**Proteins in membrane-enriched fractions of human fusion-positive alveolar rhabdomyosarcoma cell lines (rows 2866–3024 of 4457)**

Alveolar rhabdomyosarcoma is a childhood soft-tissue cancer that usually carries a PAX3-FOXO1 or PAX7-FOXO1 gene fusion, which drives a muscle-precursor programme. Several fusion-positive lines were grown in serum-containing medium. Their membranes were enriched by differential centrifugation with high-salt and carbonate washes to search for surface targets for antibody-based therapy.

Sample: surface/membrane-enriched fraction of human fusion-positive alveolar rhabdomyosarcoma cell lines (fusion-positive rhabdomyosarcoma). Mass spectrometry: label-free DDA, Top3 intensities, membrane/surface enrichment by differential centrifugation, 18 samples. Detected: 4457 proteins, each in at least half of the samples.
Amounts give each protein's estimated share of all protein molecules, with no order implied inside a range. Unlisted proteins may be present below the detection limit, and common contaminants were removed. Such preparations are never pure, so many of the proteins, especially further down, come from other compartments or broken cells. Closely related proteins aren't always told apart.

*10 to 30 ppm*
ATP-binding cassette sub-family F member 3 (ABCF3) [Q9NUQ8]; Activator of basal transcription 1 (ABT1) [Q9ULW3]: annotated in: nucleus and nucleolus; Acyl-CoA synthetase short-chain family member 3, mitochondrial (ACSS3) [Q9H6R3]: annotated in: mitochondrion; Arf-GAP domain and FG repeat-containing protein 1 (AGFG1) [P52594]: annotated in: nucleus and cytoplasmic vesicle; A-kinase anchor protein 1, mitochondrial (AKAP1) [Q92667]: annotated in: mitochondrion; Anaphase-promoting complex subunit 1 (ANAPC1) [Q9H1A4]; AP-3 complex subunit sigma-2 (AP3S2/ARPIN) [P59780]: annotated in: Golgi and cytoplasmic vesicle membrane; ADP-ribosylation factor-related protein 1 (ARFRP1) [Q13795]: annotated in: Golgi; Arginine and glutamate-rich protein 1 (ARGLU1) [Q9NWB6]: annotated in: nucleus and chromosome; E3 ubiquitin-protein ligase ARIH2 (ARIH2) [O95376]: annotated in: nucleus and cytoplasm.
Actin-related protein 2/3 complex subunit 3 (ARPC3) [O15145]: annotated in: cytoplasm and cytoskeleton; BH3-interacting domain death agonist (BID) [P55957]: annotated in: cytoplasm and mitochondrion; BLOC-1-related complex subunit 6 (BORCS6) [Q96GS4]: annotated in: lysosome; Coiled-coil domain-containing protein 137 (CCDC137) [Q6PK04]: annotated in: chromosome; Ceramide transfer protein (CERT1) [Q9Y5P4]: annotated in: cytoplasm and Golgi; Metal transporter CNNM4 (CNNM4) [Q6P4Q7]: annotated in: cell membrane; Protein canopy homolog 2 (CNPY2) [Q9Y2B0]: annotated in: endoplasmic reticulum; COMM domain-containing protein 3 (COMMD3) [Q9UBI1]: annotated in: cytoplasm and nucleus; Cytochrome c oxidase assembly protein COX20, mitochondrial (COX20) [Q5RI15]: annotated in: mitochondrion; Cytochrome c oxidase subunit 6B1 (COX6B1) [P14854]: annotated in: mitochondrion.
Carnitine O-palmitoyltransferase 2, mitochondrial (CPT2) [P23786]: annotated in: mitochondrion; Dynactin subunit 4 (DCTN4) [Q9UJW0]: annotated in: cytoplasm and cytoskeleton; Protein diaphanous homolog 3 (DIAPH3) [Q9NSV4]: annotated in: cytoplasm and nucleus; Endoribonuclease Dicer (DICER1) [Q9UPY3]: annotated in: cytoplasm and perinuclear region; Death-inducer obliterator 1 (DIDO1) [Q9BTC0]: annotated in: cytoplasm and nucleus; Dynamin-3 (DNM3) [Q9UQ16]: annotated in: cytoplasm and cytoskeleton; Evolutionarily conserved signaling intermediate in Toll pathway, mitochondrial (ECSIT) [Q9BQ95]: annotated in: cytoplasm and nucleus; Ephrin-A5 (EFNA5) [P52803]: annotated in: cell membrane and membrane; Ephrin-B1 (EFNB1) [P98172]: annotated in: cell membrane and membrane raft; Eukaryotic translation initiation factor 1 (EIF1) [P41567]: annotated in: cytoplasm.
Ribosomal RNA small subunit methyltransferase NEP1 (EMG1) [Q92979]: annotated in: nucleus and nucleolus; Glycerophosphocholine cholinephosphodiesterase ENPP6 (ENPP6) [Q6UWR7]: annotated in: cell membrane; Ectonucleoside triphosphate diphosphohydrolase 6 (ENTPD6) [O75354]: annotated in: Golgi and secreted; GTPase Era, mitochondrial (ERAL1) [O75616]: annotated in: mitochondrion; Exocyst complex component 6B (EXOC6B) [Q9Y2D4]; Protein FAM234A (FAM234A) [Q9H0X4]: annotated in: membrane; Forkhead box protein K1 (FOXK1) [P85037]: annotated in: nucleus and cytoplasm; Fibronectin type III and SPRY domain-containing protein 1 (FSD1) [Q9BTV5]: annotated in: cytoplasm and cytoskeleton; H/ACA ribonucleoprotein complex subunit 1 (GAR1) [Q9NY12]: annotated in: nucleus and nucleolus; Growth arrest-specific protein 1 (GAS1) [P54826]: annotated in: cell membrane.
GRIP and coiled-coil domain-containing protein 2 (GCC2) [Q8IWJ2]: annotated in: cytoplasm and Golgi; Lysophospholipase D GDPD1 (GDPD1) [Q8N9F7]: annotated in: cytoplasm and membrane; Gem-associated protein 6 (GEMIN6) [Q8WXD5]: annotated in: nucleus and nucleoplasm; Golgi-associated PDZ and coiled-coil motif-containing protein (GOPC) [Q9HD26]: annotated in: cytoplasm and Golgi; Transcription initiation factor IIE subunit beta (GTF2E2) [P29084]: annotated in: nucleus; E3 ubiquitin-protein ligase HECTD1 (HECTD1) [Q9ULT8]; E3 ubiquitin-protein ligase HECTD3 (HECTD3) [Q5T447]: annotated in: cytoplasm and perinuclear region; High mobility group protein B3 (HMGB3) [O15347]: annotated in: nucleus and chromosome; BLOC-2 complex member HPS6 (HPS6) [Q86YV9]: annotated in: microsome membrane and cytoplasm; Isocitrate dehydrogenase [NAD] subunit beta, mitochondrial (IDH3B) [O43837]: annotated in: mitochondrion.
Junctophilin-1 (JPH1) [Q9HDC5]: annotated in: cell membrane and endoplasmic reticulum; Protein KTI12 homolog (KTI12) [Q96EK9]; DNA ligase 3 (LIG3) [P49916]: annotated in: mitochondrion and nucleus; E3 ubiquitin-protein transferase MAEA (MAEA) [Q7L5Y9]: annotated in: cytoplasm and nucleus; Alpha-1,3-mannosyl-glycoprotein 4-beta-N-acetylglucosaminyltransferase B (MGAT4B) [Q9UQ53]: annotated in: Golgi; 3-mercaptopyruvate sulfurtransferase (MPST) [P25325]: annotated in: cytoplasm and mitochondrion; Large ribosomal subunit protein uL2m (MRPL2) [Q5T653]: annotated in: mitochondrion; Small ribosomal subunit protein mS26 (MRPS26) [Q9BYN8]: annotated in: mitochondrion; Small ribosomal subunit protein mS27 (MRPS27) [Q92552]: annotated in: cytoplasm and mitochondrion; ATP synthase F(0) complex subunit 8 (MT-ATP8) [P03928]: annotated in: mitochondrion.
NADH-ubiquinone oxidoreductase chain 1 (MT-ND1) [P03886]: annotated in: mitochondrion; Myogenin (MYOG) [P15173]: annotated in: nucleus; Mitotic-spindle organizing protein 2B (MZT2B) [Q6NZ67]: annotated in: cytoplasm and cytoskeleton; N-alpha-acetyltransferase 15, NatA auxiliary subunit (NAA15) [Q9BXJ9]: annotated in: cytoplasm and nucleus; NADH dehydrogenase [ubiquinone] 1 alpha subcomplex subunit 2 (NDUFA2) [O43678]: annotated in: mitochondrion; NADH dehydrogenase [ubiquinone] 1 beta subcomplex subunit 3 (NDUFB3) [O43676]: annotated in: mitochondrion; Protein NEDD1 (NEDD1) [Q8NHV4]: annotated in: cytoplasm and cytoskeleton; NF-kappa-B inhibitor beta (NFKBIB) [Q15653]: annotated in: cytoplasm and nucleus; Ribosome biogenesis protein NOP53 (NOP53) [Q9NZM5]: annotated in: nucleus and nucleolus; Obscurin-like protein 1 (OBSL1) [O75147]: annotated in: cytoplasm and cytoskeleton.
Inositol polyphosphate 5-phosphatase OCRL (OCRL) [Q01968]: annotated in: cytoplasmic vesicle and phagosome membrane; Origin recognition complex subunit 6 (ORC6) [Q9Y5N6]: annotated in: nucleus; ORM1-like protein 3 (ORMDL3) [Q8N138]: annotated in: endoplasmic reticulum; Protein mono-ADP-ribosyltransferase PARP16 (PARP16) [Q8N5Y8]: annotated in: endoplasmic reticulum; p53 and DNA damage-regulated protein 1 (PDRG1) [Q9NUG6]: annotated in: cytoplasm; Pituitary homeobox 3 (PITX3) [O75364]: annotated in: nucleus; Pleckstrin homology domain-containing family F member 1 (PLEKHF1) [Q96S99]: annotated in: nucleus and cytoplasm; DNA-directed RNA polymerase I subunit RPA2 (POLR1B) [Q9H9Y6]: annotated in: nucleus and nucleolus; DNA-directed RNA polymerase, mitochondrial (POLRMT) [O00411]: annotated in: mitochondrion; Periphilin-1 (PPHLN1) [Q8NEY8]: annotated in: nucleus and cytoplasm.
Serine/threonine-protein phosphatase 1 regulatory subunit 10 (PPP1R10) [Q96QC0]: annotated in: nucleus and chromosome; Serine/threonine-protein phosphatase 4 catalytic subunit (PPP4C) [P60510]: annotated in: cytoplasm and nucleus; Serine/threonine-protein phosphatase 4 regulatory subunit 2 (PPP4R2) [Q9NY27]: annotated in: cytoplasm and cytoskeleton; Thioredoxin-dependent peroxide reductase, mitochondrial (PRDX3) [P30048]: annotated in: mitochondrion and cytoplasm; Proteasome activator complex subunit 1 (PSME1) [Q06323]; Periodic tryptophan protein 1 homolog (PWP1) [Q13610]: annotated in: nucleus and nucleolus; Ras-related protein Rab-43 (RAB43) [Q86YS6]: annotated in: cytoplasmic vesicle and phagosome; Ral GTPase-activating protein subunit beta (RALGAPB) [Q86X10]; RNA-binding protein 27 (RBM27) [Q9P2N5]: annotated in: cytoplasm and nucleus; RNA-binding protein 34 (RBM34) [P42696]: annotated in: nucleus and nucleolus.
RNA-binding protein 42 (RBM42) [Q9BTD8]: annotated in: nucleus and cytoplasm; RNA-binding motif, single-stranded-interacting protein 2 (RBMS2) [Q15434]: annotated in: nucleus; Rhomboid-related protein 4 (RHBDD1) [Q8TEB9]: annotated in: endoplasmic reticulum and mitochondrion; Regulator of MON1-CCZ1 complex (RMC1) [Q96DM3]: annotated in: lysosome and late endosome membrane; Ribonuclease H2 subunit A (RNASEH2A) [O75792]: annotated in: nucleus; E3 ubiquitin-protein ligase RNF170 (RNF170) [Q96K19]: annotated in: endoplasmic reticulum; Selenoprotein N (SELENON) [Q9NZV5]: annotated in: endoplasmic reticulum; Homeobox protein SIX1 (SIX1) [Q15475]: annotated in: nucleus and cytoplasm; Monocarboxylate transporter 10 (SLC16A10) [Q8TF71]: annotated in: cell membrane and basolateral cell membrane; Solute carrier family 25 member 32 (SLC25A32) [Q9H2D1]: annotated in: mitochondrion.
Sodium-coupled neutral amino acid transporter 7 (SLC38A7) [Q9NVC3]: annotated in: lysosome and cell projection; SWI/SNF-related matrix-associated actin-dependent regulator of chromatin subfamily D member 1 (SMARCD1) [Q96GM5]: annotated in: nucleus; Nonsense-mediated mRNA decay factor SMG8 (SMG8) [Q8ND04]; SPARC (SPARC) [P09486]: annotated in: secreted and extracellular space; Single-stranded DNA-binding protein, mitochondrial (SSBP1) [Q04837]: annotated in: mitochondrion; Alpha-N-acetyl-neuraminyl-2,3-beta-galactosyl-1,3-N-acetyl-galactosaminide alpha-2,6-sialyltransferase (ST6GALNAC4) [Q9H4F1]: annotated in: Golgi; Signal transducer and activator of transcription 2 (STAT2) [P52630]: annotated in: cytoplasm and nucleus; Syntaxin-binding protein 1 (STXBP1) [P61764]: annotated in: cytoplasm and cytosol; Syntaxin-binding protein 5 (STXBP5) [Q5T5C0]: annotated in: cytoplasm and cell membrane; SUN domain-containing protein 1 (SUN1) [O94901]: annotated in: nucleus.
Synaptogyrin-1 (SYNGR1) [O43759]: annotated in: cytoplasmic vesicle and secretory vesicle; Transcription initiation factor TFIID subunit 4 (TAF4) [O00268]: annotated in: nucleus; Serine/threonine-protein kinase TAO2 (TAOK2) [Q9UL54]: annotated in: cytoplasmic vesicle membrane and cytoplasm; Mitochondrial import inner membrane translocase subunit Tim13 (TIMM13) [Q9Y5L4]: annotated in: mitochondrion; Transmembrane emp24 domain-containing protein 3 (TMED3) [Q9Y3Q3]: annotated in: endoplasmic reticulum and Golgi; Transmembrane protein 128 (TMEM128) [Q5BJH2]: annotated in: membrane; Transmembrane protein 131 (TMEM131) [Q92545]: annotated in: membrane; Transmembrane protein 230 (TMEM230) [Q96A57]: annotated in: membrane and Golgi; Tensin-3 (TNS3) [Q68CZ2]: annotated in: cell junction and focal adhesion; Target of EGR1 protein 1 (TOE1) [Q96GM8]: annotated in: nucleus and nucleolus.
Transcription intermediary factor 1-alpha (TRIM24) [O15164]: annotated in: nucleus and cytoplasm; Tripartite motif-containing protein 26 (TRIM26) [Q12899]: annotated in: cytoplasm and nucleus; Thyroid receptor-interacting protein 11 (TRIP11) [Q15643]: annotated in: Golgi and cytoplasm; Tetraspanin-14 (TSPAN14) [Q8NG11]: annotated in: cell membrane; Protein tweety homolog 2 (TTYH2) [Q9BSA4]: annotated in: cell membrane; Thioredoxin (TXN) [P10599]: annotated in: nucleus and cytoplasm; Thioredoxin-like protein 1 (TXNL1) [O43396]: annotated in: cytoplasm and nucleus; Ubiquitin-conjugating enzyme E2 variant 2 (UBE2V2) [Q15819]; UbiA prenyltransferase domain-containing protein 1 (UBIAD1) [Q9Y5Z9]: annotated in: endoplasmic reticulum and Golgi; Unconventional prefoldin RPB5 interactor 1 (URI1) [O94763]: annotated in: nucleus and cytoplasm.
Protein UXT (UXT) [Q9UBK9]: annotated in: cytoplasm and nucleus; Vesicle-associated membrane protein 8 (VAMP8) [Q9BV40]: annotated in: lysosome and early endosome membrane; Vacuolar protein sorting-associated protein 26B (VPS26B) [Q4G0F5]: annotated in: cytoplasm and membrane; Vacuolar protein sorting-associated protein 41 homolog (VPS41) [P49754]: annotated in: endosome membrane and late endosome membrane; WD repeat and HMG-box DNA-binding protein 1 (WDHD1) [O75717]: annotated in: nucleus and nucleoplasm; WD repeat-containing protein 46 (WDR46) [O15213]: annotated in: nucleus and nucleolus; Zinc finger CCCH domain-containing protein 7B (ZC3H7B) [Q9UGR2]: annotated in: nucleus; mRNA decay activator protein ZFP36L1 (ZFP36L1) [Q07352]: annotated in: nucleus and cytoplasm; Zinc finger SWIM domain-containing protein 8 (ZSWIM8) [A7E2V4]: annotated in: cytoplasm and cytosol.

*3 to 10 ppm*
ATP-binding cassette sub-family C member 10 (ABCC10) [Q5T3U5]: annotated in: cell membrane and basolateral cell membrane; ATP-binding cassette sub-family C member 5 (ABCC5) [O15440]: annotated in: basolateral cell membrane and Golgi; Rho GTPase-activating protein 17 (ARHGAP17) [Q68EM7]: annotated in: membrane and cytoplasm; Guanine nucleotide-binding protein G(o) subunit alpha (GNAO1) [P09471]: annotated in: cell membrane and membrane; Neuronal membrane glycoprotein M6-b (GPM6B) [Q13491]: annotated in: cell membrane; Microtubule-associated protein 1S (MAP1S) [Q66K74]: annotated in: nucleus and cytoplasm; Dual specificity mitogen-activated protein kinase kinase 7 (MAP2K7) [O14733]: annotated in: nucleus and cytoplasm; Molybdate-anion transporter (MFSD5) [Q6N075]: annotated in: cell membrane; Nuclear receptor corepressor 2 (NCOR2) [Q9Y618]: annotated in: nucleus; NADH dehydrogenase [ubiquinone] 1 alpha subcomplex subunit 8 (NDUFA8) [P51970]: annotated in: mitochondrion; DNA polymerase alpha catalytic subunit (POLA1) [P09884]: annotated in: nucleus and cytoplasm; Serine/threonine-protein phosphatase 2A 56 kDa regulatory subunit epsilon isoform (PPP2R5E) [Q16537]: annotated in: cytoplasm; Glycogen phosphorylase, liver form (PYGL) [P06737]: annotated in: cytoplasm and cytosol; Ras-related protein Rab-30 (RAB30) [Q15771]: annotated in: membrane and Golgi; GTP-binding protein Rheb (RHEB) [Q15382]: annotated in: endomembrane system and lysosome; Sideroflexin-5 (SFXN5) [Q8TD22]: annotated in: mitochondrion; Small glutamine-rich tetratricopeptide repeat-containing protein alpha (SGTA) [O43765]: annotated in: cytoplasm and nucleus; Small VCP/p97-interacting protein (SVIP) [Q8NHG7]: annotated in: membrane and smooth endoplasmic reticulum membrane; Transmembrane protein 222 (TMEM222) [Q9H0R3]: annotated in: membrane and cell projection; Vacuolar protein sorting-associated protein 37B (VPS37B) [Q9H9H4]: annotated in: late endosome membrane.